== Bordetella pertussis BP1092 (histidine kinase) ==

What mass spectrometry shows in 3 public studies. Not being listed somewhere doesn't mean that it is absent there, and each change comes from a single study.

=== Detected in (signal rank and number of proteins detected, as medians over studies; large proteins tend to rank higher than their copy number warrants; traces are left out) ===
- cultured cells	no. 1100 of 1900 (2 studies, 970 to 1200)

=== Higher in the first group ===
- Bordetella pertussis Tohama I cultured in Steiner-Scholte medium | hfq deletion vs wild type, both in iron-replete medium | 1.9x (n=4)

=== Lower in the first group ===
- Bordetella pertussis Tohama I cultured in Steiner-Scholte medium | iron-depleted vs iron-replete medium, hfq mutant | 1.6x (n=4)